Title: Ubiquitin-like domain-containing CTD phosphatase (At4g06599), Arabidopsis thaliana [Q8W3M6]

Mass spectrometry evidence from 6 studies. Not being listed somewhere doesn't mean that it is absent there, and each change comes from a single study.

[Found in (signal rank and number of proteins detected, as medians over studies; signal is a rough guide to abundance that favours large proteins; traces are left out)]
• seedling: no. 2400 of 5800 (3 studies, 2100 to 3000)
• seed: no. 4100 of 7800 (1 study)
• whole plant: no. 4200 of 7700 (2 studies, 2800 to 5500)

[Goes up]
• nitrogen starvation vs control with nitrogen, in atg8 nine-gene mutant, in Arabidopsis thaliana plants: 1.5-fold (n=4)

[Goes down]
• nitrogen starvation vs control with nitrogen, in atg7 knockout, in Arabidopsis thaliana plants: 1.5-fold (n=4)